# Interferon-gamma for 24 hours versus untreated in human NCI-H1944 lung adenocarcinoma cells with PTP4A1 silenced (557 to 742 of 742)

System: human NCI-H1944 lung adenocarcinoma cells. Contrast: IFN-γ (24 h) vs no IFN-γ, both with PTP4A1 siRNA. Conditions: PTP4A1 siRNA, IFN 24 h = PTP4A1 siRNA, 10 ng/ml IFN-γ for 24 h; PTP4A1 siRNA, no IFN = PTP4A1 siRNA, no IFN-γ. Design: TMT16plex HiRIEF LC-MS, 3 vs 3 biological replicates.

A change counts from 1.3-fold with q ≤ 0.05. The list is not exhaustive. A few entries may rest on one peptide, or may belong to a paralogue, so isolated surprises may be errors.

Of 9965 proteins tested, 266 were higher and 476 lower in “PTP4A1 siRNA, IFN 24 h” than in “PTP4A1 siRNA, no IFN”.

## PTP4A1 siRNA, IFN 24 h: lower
SLC2A8: 1.4x, 3/3 agree, q=0.04; CEP55: 1.4x, 3/3 agree, q=0.0004; SOGA1: 1.4x, 3/3 agree, q=0.0002; FAM199X: 1.4x, 3/3 agree, q=0.001; TCF3: 1.4x, 3/3 agree, q=0.002; RASEF: 1.4x, 3/3 agree, q=0.01; CXXC5: 1.4x, 3/3 agree, q=0.004; SKI: 1.4x, 3/3 agree, q=0.0009; ZNRF1: 1.4x, 3/3 agree, q=0.05; TSPYL1: 1.4x, 3/3 agree, q=0.0002; DDR1: 1.4x, 3/3 agree, q=0.0007; CLRN3: 1.4x, 3/3 agree, q=0.0002.
HAVCR1: 1.4x, 3/3 agree, q=0.0005; TGFBR3: 1.4x, 3/3 agree, q=0.0009; STOX2: 1.4x, 3/3 agree, q=0.02; TMEM184C: 1.4x, 3/3 agree, q=0.0002; JOSD1: 1.4x, 3/3 agree, q=0.0009; SORL1: 1.4x, 3/3 agree, q=0.001; NOG: 1.4x, 3/3 agree, q=0.0003; FAT1: 1.4x, 3/3 agree, q=0.0002; OIP5: 1.4x, 3/3 agree, q=0.0008; OAT: 1.4x, 3/3 agree, q=0.0002; PEDS1: 1.4x, 3/3 agree, q=0.001; PTOV1: 1.4x, 3/3 agree, q=0.001.
CARD10: 1.4x, 3/3 agree, q=0.001; STX1A: 1.4x, 3/3 agree, q=0.006; RHPN1: 1.4x, 3/3 agree, q=0.007; TNFRSF1A: 1.4x, 3/3 agree, q=0.001; L1CAM: 1.4x, 3/3 agree, q=0.0007; DLGAP5: 1.4x, 3/3 agree, q=0.0002; RDH10: 1.4x, 3/3 agree, q=0.002; CDT1: 1.4x, 3/3 agree, q=0.0007; REEP1: 1.4x, 3/3 agree, q=0.009; ERBB3: 1.4x, 3/3 agree, q=0.0002; SLC38A7: 1.4x, 3/3 agree, q=0.004; SLC8B1: 1.4x, 3/3 agree, q=0.01.
AKIP1: 1.4x, 3/3 agree, q=0.004; HROB: 1.4x, 3/3 agree, q=0.03; GJA1: 1.4x, 3/3 agree, q=0.007; KCTD2: 1.4x, 3/3 agree, q=0.0009; PHLDA2: 1.4x, 3/3 agree, q=0.004; RAB37: 1.4x, 3/3 agree, q=0.0007; ESRRA: 1.4x, 3/3 agree, q=0.0002; TLE6: 1.4x, 3/3 agree, q=0.003; BORA: 1.4x, 3/3 agree, q=0.0007; SVEP1: 1.4x, 3/3 agree, q=0.0002; SLC35C2: 1.4x, 3/3 agree, q=0.0002; PHTF2: 1.4x, 3/3 agree, q=0.008.
PTPN18: 1.4x, 3/3 agree, q=0.005; TCN2: 1.4x, 3/3 agree, q=0.005; RAD51AP1: 1.4x, 3/3 agree, q=0.0007; NACC2: 1.4x, 3/3 agree, q=0.0003; INCENP: 1.4x, 3/3 agree, q=0.001; HCFC2: 1.4x, 3/3 agree, q=0.0002; PJA1: 1.4x, 3/3 agree, q=0.0004; ZNF808: 1.4x, 3/3 agree, q=0.0006; MORF4L2: 1.4x, 3/3 agree, q=0.0004; FBXL3: 1.4x, 3/3 agree, q=0.04; SMOC1: 1.4x, 3/3 agree, q=0.0006; SC5D: 1.4x, 3/3 agree, q=0.0006.
IGFBP6: 1.4x, 3/3 agree, q=0.03; FILIP1: 1.4x, 3/3 agree, q=0.0006; BTRC: 1.4x, 3/3 agree, q=0.005; DCLRE1A: 1.4x, 3/3 agree, q=0.01; RAB3D: 1.4x, 3/3 agree, q=0.001; EFCAB2: 1.4x, 3/3 agree, q=0.0003; HPSE: 1.4x, 3/3 agree, q=0.003; BBS7: 1.4x, 3/3 agree, q=0.0003; MLF2: 1.4x, 3/3 agree, q=0.0003; HMOX1: 1.4x, 3/3 agree, q=0.0003; ABCB6: 1.4x, 3/3 agree, q=0.0002; RPH3AL: 1.4x, 3/3 agree, q=0.001.
OTX1: 1.4x, 3/3 agree, q=0.0006; ABCC10: 1.4x, 3/3 agree, q=0.004; ANKRD26: 1.4x, 3/3 agree, q=0.004; PCGF3: 1.3x, 3/3 agree, q=0.0007; TMEM40: 1.3x, 3/3 agree, q=0.005; NKIRAS1: 1.3x, 3/3 agree, q=0.0007; LRRC45: 1.3x, 3/3 agree, q=0.01; CD14: 1.3x, 3/3 agree, q=0.002; CPE: 1.3x, 3/3 agree, q=0.0009; ADIPOR1: 1.3x, 3/3 agree, q=0.0005; C2orf74: 1.3x, 3/3 agree, q=0.002; WDR87: 1.3x, 3/3 agree, q=0.003.
SCAND1: 1.3x, 3/3 agree, q=0.001; MORF4L1: 1.3x, 3/3 agree, q=0.0003; ZWINT: 1.3x, 3/3 agree, q=0.0009; ABHD2: 1.3x, 3/3 agree, q=0.008; SYBU: 1.3x, 3/3 agree, q=0.0009; ALKBH7: 1.3x, 3/3 agree, q=0.002; PRIMA1: 1.3x, 3/3 agree, q=0.006; LGR4: 1.3x, 3/3 agree, q=0.0008; FXYD2: 1.3x, 3/3 agree, q=0.002; WDR91: 1.3x, 3/3 agree, q=0.002; AMMECR1L: 1.3x, 3/3 agree, q=0.009; STK11IP: 1.3x, 3/3 agree, q=0.0006.
FADS2: 1.3x, 3/3 agree, q=0.0008; CNTN1: 1.3x, 3/3 agree, q=0.01; IGFBP4: 1.3x, 3/3 agree, q=0.001; ZNF503: 1.3x, 3/3 agree, q=0.004; BACE2: 1.3x, 3/3 agree, q=0.001; AREG: 1.3x, 3/3 agree, q=0.009; KIAA0319: 1.3x, 3/3 agree, q=0.001; ATP6V1C2: 1.3x, 3/3 agree, q=0.01; CEP15: 1.3x, 3/3 agree, q=0.003; ATP6V0D1: 1.3x, 3/3 agree, q=0.0003; CDC25C: 1.3x, 3/3 agree, q=0.001; USP37: 1.3x, 3/3 agree, q=0.004.
FRMD6: 1.3x, 3/3 agree, q=0.002; RNF145: 1.3x, 3/3 agree, q=0.001; SPDL1: 1.3x, 3/3 agree, q=0.0004; SLC46A3: 1.3x, 3/3 agree, q=0.006; EHD2: 1.3x, 3/3 agree, q=0.0006; ORM1: 1.3x, 3/3 agree, q=0.007; TMEM248: 1.3x, 3/3 agree, q=0.0003; SEMA3B: 1.3x, 3/3 agree, q=0.003; PANK3: 1.3x, 3/3 agree, q=0.0004; PCSK9: 1.3x, 3/3 agree, q=0.0009; MARCHF6: 1.3x, 3/3 agree, q=0.002; SHQ1: 1.3x, 3/3 agree, q=0.0006.
ZBED5: 1.3x, 3/3 agree, q=0.001; C5orf34: 1.3x, 3/3 agree, q=0.009; KIF18B: 1.3x, 3/3 agree, q=0.0005; ARMC7: 1.3x, 3/3 agree, q=0.0007; PRSS23: 1.3x, 3/3 agree, q=0.0009; DNAJC15: 1.3x, 3/3 agree, q=0.0007; KLF13: 1.3x, 3/3 agree, q=0.03; CCDC34: 1.3x, 3/3 agree, q=0.005; BCO2: 1.3x, 3/3 agree, q=0.03; SPSB2: 1.3x, 3/3 agree, q=0.003; TTC31: 1.3x, 3/3 agree, q=0.01; TIMM8B: 1.3x, 3/3 agree, q=0.002.
GABARAP: 1.3x, 3/3 agree, q=0.004; PRC1: 1.3x, 3/3 agree, q=0.0004; ZFAND6: 1.3x, 3/3 agree, q=0.004; ITGB3BP: 1.3x, 3/3 agree, q=0.0007; CHST15: 1.3x, 3/3 agree, q=0.001; MCF2L: 1.3x, 3/3 agree, q=0.002; LAMA4: 1.3x, 3/3 agree, q=0.0004; NCAM1: 1.3x, 3/3 agree, q=0.003; JARID2: 1.3x, 3/3 agree, q=0.001; ONECUT2: 1.3x, 3/3 agree, q=0.009; PCDHA12: 1.3x, 3/3 agree, q=0.002; MLLT11: 1.3x, 3/3 agree, q=0.001.
RAD18: 1.3x, 3/3 agree, q=0.0006; HERPUD1: 1.3x, 3/3 agree, q=0.0004; TBC1D14: 1.3x, 3/3 agree, q=0.0005; PCMTD2: 1.3x, 3/3 agree, q=0.005; ANKRD39: 1.3x, 3/3 agree, q=0.0007; ODF2: 1.3x, 3/3 agree, q=0.002; LAMTOR2: 1.3x, 3/3 agree, q=0.04; COL6A3: 1.3x, 3/3 agree, q=0.03; TMEM242: 1.3x, 3/3 agree, q=0.0004; CEBPZOS: 1.3x, 3/3 agree, q=0.01; PTPRU: 1.3x, 3/3 agree, q=0.002; RHPN2: 1.3x, 3/3 agree, q=0.0005.
ATP6V0D2: 1.3x, 3/3 agree, q=0.03; KANK2: 1.3x, 3/3 agree, q=0.0007; TCIRG1: 1.3x, 3/3 agree, q=0.001; MYRF: 1.3x, 3/3 agree, q=0.0009; PICK1: 1.3x, 3/3 agree, q=0.005; TTLL5: 1.3x, 3/3 agree, q=0.02; SMIM26: 1.3x, 3/3 agree, q=0.007; SLC18B1: 1.3x, 3/3 agree, q=0.001; ATP6AP2: 1.3x, 3/3 agree, q=0.001; TTLL4: 1.3x, 3/3 agree, q=0.004; TRAIP: 1.3x, 3/3 agree, q=0.002; ERN2: 1.3x, 3/3 agree, q=0.003.
FAM20C: 1.3x, 3/3 agree, q=0.001; TIMM17A: 1.3x, 3/3 agree, q=0.001; ABHD4: 1.3x, 3/3 agree, q=0.0004; FAM111B: 1.3x, 3/3 agree, q=0.001; KLHDC2: 1.3x, 3/3 agree, q=0.001; BCL7B: 1.3x, 3/3 agree, q=0.04; PPARD: 1.3x, 3/3 agree, q=0.02; OBSL1: 1.3x, 3/3 agree, q=0.0005; RPAP2: 1.3x, 3/3 agree, q=0.0008; MYORG: 1.3x, 3/3 agree, q=0.006; SHCBP1: 1.3x, 3/3 agree, q=0.0004; APPL1: 1.3x, 3/3 agree, q=0.0006.
UNC13D: 1.3x, 3/3 agree, q=0.0006; SGK2: 1.3x, 3/3 agree, q=0.001; MAP3K11: 1.3x, 3/3 agree, q=0.0009; TMOD1: 1.3x, 3/3 agree, q=0.0006; TCF12: 1.3x, 3/3 agree, q=0.003; KIF20B: 1.3x, 3/3 agree, q=0.0005.